# CHLRE_12g524400v5, HP domain-containing protein in Chlamydomonas reinhardtii

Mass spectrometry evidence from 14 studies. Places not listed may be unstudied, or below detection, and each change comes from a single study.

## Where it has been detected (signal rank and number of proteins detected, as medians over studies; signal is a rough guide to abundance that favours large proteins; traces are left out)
- cultured cells	no. 1100 of 2800 (14 studies, middle half 940 to 1300)

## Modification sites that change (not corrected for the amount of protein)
- S257 phosphorylation (CHLRE_12g524400v5): high light for 24 h vs normal light, in Chlamydomonas reinhardtii cells grown photoautotrophically in TP medium (strains CC-124, CC-125 and CC-4375 IFT46::YFP): 5.5x higher (n=12)
- T234 phosphorylation (CHLRE_12g524400v5): high light for 24 h vs normal light, in Chlamydomonas reinhardtii cells grown photoautotrophically in TP medium (strains CC-124, CC-125 and CC-4375 IFT46::YFP): 4.3x higher (n=12)